Homo sapiens CALCOCO2, Calcium-binding and coiled-coil domain-containing protein 2 [Q13137] (entries 1 to 252 of 504)

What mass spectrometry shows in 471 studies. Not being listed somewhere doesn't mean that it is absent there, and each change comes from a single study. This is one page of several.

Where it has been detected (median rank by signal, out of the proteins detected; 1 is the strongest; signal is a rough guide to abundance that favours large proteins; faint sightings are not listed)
- COR-L24 cells | no. 270 of 8500 (1 study)
- SCC-25 cells | no. 300 of 3300 (1 study)
- foreskin fibroblasts | no. 830 of 7200 (1 study)
- LM2 cells | no. 860 of 7400 (1 study)
- Ewing sarcoma cells | no. 870 of 7300 (1 study)
- mammary xenograft tumor (Homo sapiens with Mus musculus) | no. 930 of 8100 (1 study)
- RCC4 cells | no. 910 of 6300 (1 study)
- K029A cells | no. 1100 of 6600 (1 study)
- T-REx-293 cells | no. 1300 of 8900 (1 study)
- OCI-Ly1 cells | no. 1400 of 7900 (1 study)
- 1BR3-hTERT cells | no. 1600 of 7400 (1 study)
- SK-MEL-28 cells | no. 1900 of 11000 (1 study)
- A549-ACE2 cells (Homo sapiens with Severe acute respiratory syndrome-related coronavirus) | no. 1500 of 5700 (1 study)
- iPSC-derived neural stem cells | no. 800 of 1500 (1 study)
- BT-20 cells | no. 1900 of 8100 (1 study)
- testis | no. 1600 of 5700 (1 study)
- A375 cells | no. 1800 of 6800 (5 studies, 1400 to 4000)
- osteoblasts | no. 1900 of 7100 (1 study)
- Caco-2 cells | no. 1900 of 6800 (3 studies, 440 to 4000)
- HT-29 cells | no. 2000 of 6800 (3 studies, 860 to 2000)
- valve interstitial cells | no. 2100 of 7600 (1 study)
- gingival fibroblasts (Homo sapiens with Human alphaherpesvirus 1) | no. 1800 of 5200 (1 study)
- 2-cell embryo | no. 2000 of 6100 (1 study)
- fibroblasts (Homo sapiens with Murine respirovirus) | no. 2200 of 7300 (1 study)
- OMM2.5 cells | no. 1500 of 3400 (1 study)
- BT-549 cells | no. 2100 of 7000 (3 studies, 1000 to 2800)
- ARPE-19 cells | no. 2300 of 8300 (1 study)
- HaCaT cells (Homo sapiens with Human alphaherpesvirus 1) | no. 2000 of 5800 (1 study)
- GP2d cells | no. 2000 of 6200 (1 study)
- urothelial cells | no. 2200 of 7500 (1 study)
- urothelial cells (Homo sapiens with BK polyomavirus) | no. 2300 of 7500 (1 study)
- AsPC-1 cells | no. 2100 of 6700 (1 study)
- low-density neutrophils | no. 1500 of 3200 (1 study)
- A-498 cells | no. 1900 of 5300 (2 studies, 1400 to 2500)
- A549-hACE2 cells (Homo sapiens with Severe acute respiratory syndrome coronavirus 2) | no. 2200 of 6700 (1 study)
- HCCLM3 cells | no. 2100 of 5800 (1 study)
- skin-derived mast cells | no. 1700 of 4100 (1 study)
- A549-hACE2 cells | no. 2200 of 6700 (1 study)
- imBMEP-A cells | no. 1600 of 3500 (1 study)
- luminal progenitor cells | no. 2100 of 5800 (1 study)
- pleura | no. 2100 of 5500 (1 study)
- renal proximal tubular epithelial cells | no. 2500 of 7500 (1 study)
- HFFF2 cells (Homo sapiens with Human betaherpesvirus 5) | no. 2400 of 6800 (1 study)
- HFFF-TERT fibroblasts (Homo sapiens with human cytomegalovirus) | no. 2500 of 7300 (1 study)
- A549-ACE2 cells | no. 2200 of 6000 (2 studies, 1500 to 3000)
- LS1034 cells | no. 2600 of 7900 (1 study)
- MIA PaCa-2 cells | no. 2300 of 6500 (6 studies, 1400 to 4800)
- renal proximal tubular epithelial cells (Homo sapiens with BK polyomavirus) | no. 2500 of 7500 (1 study)
- TEX cells | no. 2400 of 6800 (1 study)
- RC-K8 cells | no. 2700 of 7800 (1 study)
- SNU-C5 cells (Homo sapiens with Escherichia coli) | no. 2900 of 9100 (1 study)
- SNU-C5 cells | no. 2700 of 8000 (1 study)
- HFFF2 cells | no. 2500 of 6700 (1 study)
- HSC-6 cells | no. 1700 of 3200 (1 study)
- H4 cells | no. 2200 of 5100 (1 study)
- hTERT RPE-1 cells | no. 2600 of 7100 (3 studies, 1600 to 3600)
- coronary artery smooth muscle cells | no. 2000 of 4000 (1 study)
- Flp-In 293 cells | no. 2700 of 7700 (1 study)
- Panc 10.05 cells | no. 2300 of 5500 (1 study)
- 1321N1 cells | no. 3300 of 11000 (1 study)
- MV4-11 cells | no. 2600 of 6700 (5 studies, 1200 to 3900)
- fibroblasts (Homo sapiens with human cytomegalovirus) | no. 2600 of 6600 (1 study)
- A549-ACE2 cells (Homo sapiens with Severe acute respiratory syndrome coronavirus 2) | no. 2500 of 6000 (2 studies, 1700 to 3200)
- Mono-Mac-6 cells | no. 2500 of 6000 (1 study)
- neutrophils | no. 2000 of 3900 (2 studies, 1000 to 3000)
- HFFF-TERT fibroblasts (Homo sapiens with Human betaherpesvirus 5) | no. 2700 of 7000 (2 studies, 2500 to 2900)
- HFFF-TERT fibroblasts (Homo sapiens with Vaccinia virus) | no. 2700 of 6900 (2 studies, 2600 to 2800)
- SIG-M5 cells | no. 2500 of 5800 (1 study)
- U937 cells | no. 2600 of 6100 (4 studies, 2000 to 3600)
- UT-7 cells | no. 2500 of 5900 (1 study)
- NCI-H929 cells | no. 3100 of 8500 (1 study)
- Panc-1 cells | no. 2700 of 6600 (5 studies, 1700 to 2900)
- iPSC-derived retinal pigment epithelium | no. 2900 of 7600 (1 study)
- MNT-1 cells | no. 2500 of 5800 (2 studies, 1400 to 3700)
- T-ALL cells | no. 2900 of 7500 (1 study)
- T47D cells | no. 2300 of 4800 (3 studies, 2300 to 3000)
- aortic smooth muscle cells | no. 2500 of 5300 (1 study)
- iPSC-derived midbrain progenitor cells | no. 2800 of 6700 (1 study)
- HFFF-TERT fibroblasts | no. 2900 of 6900 (2 studies, 2800 to 3000)
- TIG-3 cells | no. 2800 of 6700 (1 study)
- hematopoietic stem cells | no. 2000 of 3500 (1 study)
- mammary epithelial and breast cancer cell lines | no. 2300 of 4300 (1 study)
- fibroblasts | no. 3000 of 7300 (3 studies, 2200 to 4200)
- OV231 cells | no. 3000 of 7200 (1 study)
- SW1990 cells | no. 2900 of 7000 (1 study)
- LS180 cells | no. 3600 of 11000 (1 study)
- MRC-5 cells | no. 2400 of 4700 (2 studies, 2100 to 2800)
- H1299 cells | no. 3000 of 7500 (2 studies, 2900 to 3100)
- hepatic stellate cells | no. 2800 of 6400 (1 study)
- MCF7 cells | no. 3000 of 7200 (11 studies, middle half 2400 to 4400)
- sperm | no. 2500 of 5000 (4 studies, 1900 to 4400)
- MM6 cells | no. 2800 of 5900 (1 study)
- bone marrow mesenchymal stem cells | no. 3000 of 7100 (1 study)
- MRC-5 cells (Homo sapiens with Simian adenovirus Y25 with Severe acute respiratory syndrome coronavirus 2) | no. 2800 of 5900 (1 study)
- HL-60 cells | no. 2700 of 5700 (3 studies, 1700 to 4000)
- RS4;11 cells | no. 2700 of 5800 (1 study)
- HEK293T cells | no. 3000 of 7100 (15 studies, middle half 2600 to 4900)
- PLB-985 cells | no. 2800 of 5900 (1 study)
- A549 cells (Homo sapiens with Simian adenovirus Y25 with Severe acute respiratory syndrome coronavirus 2) | no. 2900 of 6400 (1 study)
- KG-1 cells | no. 2800 of 6000 (1 study)
- KARPAS-45 cells | no. 2100 of 3400 (1 study)
- Kasumi-1 cells | no. 2800 of 5900 (1 study)
- fibroblasts (Homo sapiens with Human betaherpesvirus 5) | no. 3000 of 6900 (1 study)
- SD-1 cells | no. 2800 of 5700 (1 study)
- N/TERT-1 keratinocytes | no. 3000 of 6900 (1 study)
- MDA-MB-231 cells | no. 2900 of 6300 (16 studies, middle half 2100 to 3300)
- prostate cancer cells | no. 3100 of 7100 (3 studies, 1200 to 5400)
- cholangiocytes | no. 3200 of 7500 (1 study)
- U251 cells | no. 2500 of 4500 (2 studies, 1500 to 3500)
- HaCaT cells | no. 3100 of 7100 (2 studies, 1300 to 4900)
- colon organoids | no. 3100 of 6800 (1 study)
- OVCAR-8 cells | no. 3000 of 6300 (2 studies, 2900 to 3000)
- SKOV3-IP1 cells | no. 3000 of 6300 (1 study)
- dermal fibroblasts | no. 2900 of 5800 (7 studies, 2400 to 4700)
- germinal vesicle oocytes | no. 2900 of 6000 (1 study)
- MKL-1 cells (Homo sapiens with Merkel cell polyomavirus) | no. 2400 of 3900 (1 study)
- NCI-H2030 cells | no. 2700 of 5000 (1 study)
- A549 cells | no. 3200 of 7100 (20 studies, middle half 2400 to 4300)
- GSC456 glioblastoma stem cells | no. 3200 of 7000 (1 study)
- embryoid bodies | no. 3200 of 7200 (1 study)
- K562 cells | no. 3200 of 7100 (11 studies, middle half 2700 to 4700)
- 293T cells | no. 2800 of 5400 (2 studies, 1900 to 3800)
- OCI-AML3 cells | no. 2800 of 5100 (2 studies, 2700 to 2800)
- mesangial cells | no. 3200 of 6800 (1 study)
- NCI-H1650 cells | no. 2200 of 3300 (1 study)
- MCF7 and T47D cells | no. 3300 of 7400 (1 study)
- blood neutrophils | no. 2400 of 3900 (2 studies, 1900 to 3000)
- kidney endothelial cells | no. 3600 of 8500 (1 study)
- bone marrow plasma cells | no. 3000 of 5900 (1 study)
- Ramos cells | no. 2900 of 5500 (4 studies, 2000 to 3900)
- U2OS cells | no. 3200 of 6600 (10 studies, middle half 2900 to 3800)
- mesenchymal stem cells | no. 3300 of 6900 (2 studies, 2600 to 3900)
- NB4 cells | no. 2800 of 4900 (2 studies, 2300 to 3200)
- pancreatic stellate cells | no. 2600 of 4200 (1 study)
- D283 Med cells | no. 3900 of 9600 (1 study)
- PL-21 cells | no. 3000 of 5700 (1 study)
- PEO1 cells | no. 3100 of 6300 (1 study)
- lung endothelial cells | no. 3600 of 8500 (1 study)
- Tig120 fibroblasts | no. 2300 of 3500 (1 study)
- EOL-1 cells | no. 3000 of 5900 (1 study)
- 22Rv1 cells | no. 3400 of 7300 (1 study)
- DU145 cells | no. 3100 of 6200 (2 studies, 3000 to 3200)
- SH-SY5Y cells | no. 3800 of 9000 (4 studies, 3400 to 5200)
- aortic endothelial cells | no. 3700 of 8600 (1 study)
- peripheral blood leukocytes | no. 2500 of 4100 (1 study)
- cultured cancer cells | no. 3600 of 8300 (1 study)
- ML-2 cells | no. 3000 of 5800 (1 study)
- KG-1a cells | no. 3100 of 6000 (1 study)
- MAST109 cells | no. 3700 of 8700 (1 study)
- cardiac endothelial cells | no. 3700 of 8400 (1 study)
- peripheral blood leukemia cells | no. 3100 of 5800 (1 study)
- BT-474 cells | no. 3100 of 6100 (3 studies, 2800 to 4400)
- soleus muscle | no. 3100 of 5800 (1 study)
- H460 cells | no. 3300 of 6500 (1 study)
- HCT116 cells | no. 3400 of 7000 (14 studies, middle half 2600 to 3800)
- HMC3 cells | no. 3700 of 8100 (2 studies, 3000 to 4300)
- ME-1 cells | no. 3100 of 5800 (1 study)
- hepatocytes | no. 2900 of 5200 (1 study)
- Caco-2 cells (Homo sapiens with Severe acute respiratory syndrome coronavirus 2) | no. 2900 of 5100 (4 studies, 1800 to 4000)
- IMR-90 cells | no. 3500 of 7500 (1 study)
- dental pulp stem cells | no. 2700 of 4400 (1 study)
- giant cell tumor of bone cells | no. 3500 of 7000 (1 study)
- brain endothelial cells | no. 3800 of 8500 (1 study)
- bone marrow mesenchymal stromal cells | no. 3200 of 5800 (1 study)
- Mast97 cells | no. 3900 of 8700 (1 study)
- DLD-1 cells | no. 4000 of 9300 (2 studies, 3200 to 4800)
- JJN-3 cells | no. 3800 of 8400 (1 study)
- HEK293 cells | no. 3600 of 7300 (18 studies, middle half 3000 to 4700)
- pancreatic tumor | no. 3800 of 8200 (2 studies, 3500 to 4100)
- MOLT-4 cells | no. 3300 of 6100 (1 study)
- THP-1 cells | no. 3300 of 6100 (7 studies, 2500 to 4100)
- Hs 578T cells | no. 3200 of 5500 (1 study)
- MFM223 and MDA-MB-231 cells | no. 3500 of 6900 (1 study)
- synovial membrane | no. 3600 of 7000 (1 study)
- gastric cancer cell lines | no. 3700 of 7500 (1 study)
- liver endothelial cells | no. 3900 of 8400 (1 study)
- blood outgrowth endothelial cells | no. 3900 of 8300 (1 study)
- U-87 MG cells | no. 3800 of 7900 (2 studies, 3600 to 4000)
- HCC1937 cells | no. 2800 of 4100 (1 study)
- MDA-MB-468 cells | no. 4100 of 8800 (2 studies, 3800 to 4400)
- ovarian clear cell carcinoma cells | no. 3400 of 6100 (1 study)
- MelJuSo cells | no. 3600 of 6700 (1 study)
- colon | no. 3000 of 4800 (3 studies, 3000 to 4600)
- 293T cells (Homo sapiens with Severe acute respiratory syndrome coronavirus 2) | no. 3800 of 7600 (1 study)
- kidney tubular epithelial cells | no. 4200 of 9200 (1 study)
- SW480 cells | no. 4000 of 8200 (4 studies, 1700 to 5500)
- keratinocytes | no. 3100 of 4900 (1 study)
- SW620 cells | no. 3900 of 7900 (1 study)
- HT-1080 cells | no. 4000 of 8200 (3 studies, 2200 to 5300)
- glioma stem cells | no. 4100 of 8500 (2 studies, 2300 to 5800)
- left ventricle | no. 2900 of 4400 (2 studies, 2600 to 3300)
- Huh7 cells (Homo sapiens with Severe acute respiratory syndrome coronavirus 2) | no. 3900 of 7600 (1 study)
- U1 cells (Homo sapiens with Human immunodeficiency virus 1) | no. 3600 of 6400 (1 study)
- Jurkat cells | no. 3800 of 7100 (10 studies, middle half 2700 to 4200)
- LNCaP AI cells | no. 3700 of 6700 (1 study)
- lymphoma cell lines | no. 4300 of 9100 (1 study)
- pancreatic islets | no. 3700 of 6900 (1 study)
- skin fibroblasts | no. 3600 of 6400 (2 studies, 2300 to 4900)
- SaOS-2 cells | no. 3800 of 7000 (1 study)
- KCNR cells | no. 4200 of 8700 (1 study)
- PC-3 cells | no. 3800 of 7200 (4 studies, 3400 to 5500)
- CD4+ T cells | no. 4000 of 7700 (2 studies, 3100 to 4900)
- intestinal epithelial cell monolayers | no. 3400 of 5500 (1 study)
- HUVEC | no. 4200 of 8500 (3 studies, 3600 to 5900)
- THP-1 macrophages | no. 3900 of 7100 (1 study)
- osteosarcoma cells | no. 3900 of 7100 (1 study)
- liver spheroids | no. 3500 of 5900 (1 study)
- glioblastoma cells | no. 4300 of 8700 (2 studies, 4200 to 4400)
- Huh7 cells | no. 4000 of 7600 (7 studies, 3400 to 4800)
- pancreatic cancer cells | no. 3600 of 6300 (1 study)
- MOLM-13 cells | no. 3500 of 5800 (3 studies, 2100 to 5100)
- GAMG cells | no. 3900 of 7000 (2 studies, 3400 to 4300)
- SNU-423 cells | no. 3800 of 6600 (1 study)
- WM239A cells | no. 3900 of 7200 (1 study)
- cervical squamous cell carcinoma cells | no. 3700 of 6300 (1 study)
- synovial fibroblasts | no. 3600 of 6000 (1 study)
- AML cells | no. 3700 of 6300 (2 studies, 3200 to 4200)
- OV81.2 cells | no. 4000 of 7200 (1 study)
- HepG2 cells | no. 4000 of 7400 (14 studies, middle half 2600 to 4900)
- iPSC-derived microglia | no. 3800 of 6500 (1 study)
- pericytes (Homo sapiens with Severe acute respiratory syndrome coronavirus 2) | no. 3800 of 6500 (1 study)
- pericytes (Homo sapiens with Human immunodeficiency virus 1 with Severe acute respiratory syndrome coronavirus 2) | no. 3800 of 6500 (1 study)
- EA.hy926 cells | no. 4200 of 7900 (2 studies, 2600 to 5800)
- MM.1S cells | no. 3900 of 7000 (3 studies, 2400 to 4900)
- SEM cells | no. 4200 of 8100 (1 study)
- OCI-AML2 cells | no. 3700 of 6100 (1 study)
- DAOY cells | no. 3900 of 7000 (1 study)
- KBM-7 cells | no. 4100 of 7500 (1 study)
- monocyte-derived macrophages | no. 3600 of 5800 (3 studies, 2800 to 3800)
- Calu-3 cells (Homo sapiens with Severe acute respiratory syndrome coronavirus 2) | no. 4100 of 7400 (2 studies, 3500 to 4600)
- HFF-1 cells (Homo sapiens with Human betaherpesvirus 5) | no. 3400 of 5100 (1 study)
- colon cancer cells | no. 3700 of 6100 (1 study)
- memory T cells | no. 3500 of 5500 (1 study)
- HPAC cells | no. 3700 of 6100 (1 study)
- SET-2 cells | no. 3700 of 5900 (1 study)
- TT cells | no. 4300 of 8100 (1 study)
- HUVEC-CS cells | no. 3700 of 5900 (1 study)
- colorectal cancer organoids | no. 3900 of 6300 (2 studies, 3400 to 4300)
- left atrium | no. 3500 of 5300 (1 study)
- lung | no. 4800 of 9800 (2 studies, 4200 to 5400)
- pancreatic neuroendocrine neoplasm | no. 4100 of 7000 (1 study)
- pericytes | no. 3900 of 6500 (1 study)
- right atrium | no. 3600 of 5300 (1 study)
- LX-2 cells | no. 4200 of 7300 (2 studies, 3300 to 5100)
- LM3 cells | no. 3600 of 5300 (1 study)
- peripheral blood AML blasts | no. 3700 of 5500 (1 study)
- iPSC-derived myoblasts | no. 3700 of 5700 (1 study)
- A549 cells (Homo sapiens with Influenza A virus) | no. 4600 of 8800 (2 studies, 3500 to 5800)
- T24 cells | no. 4400 of 7700 (2 studies, 2800 to 5900)
- dermal microvascular endothelial cells | no. 4100 of 6700 (2 studies, 3400 to 4800)
- vertebra bone marrow | no. 3700 of 5400 (1 study)
- A2780 cells | no. 4400 of 7600 (2 studies, 3900 to 4800)